## ATP-dependent RNA helicase DDX1 (DDX1), Oryctolagus cuniculus

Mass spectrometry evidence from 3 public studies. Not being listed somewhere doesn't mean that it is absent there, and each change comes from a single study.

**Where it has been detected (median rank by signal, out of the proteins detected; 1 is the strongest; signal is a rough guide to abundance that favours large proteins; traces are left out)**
heart left ventricle | no. 590 of 4300 (1 study)
liver (Oryctolagus cuniculus with Rabbit haemorrhagic disease virus) | no. 630 of 1200 (1 study)
liver | no. 710 of 1100 (1 study)

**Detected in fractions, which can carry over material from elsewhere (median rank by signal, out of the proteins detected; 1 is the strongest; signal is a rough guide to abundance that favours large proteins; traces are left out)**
brain, extracellular vesicles | no. 330 of 1600 (1 study)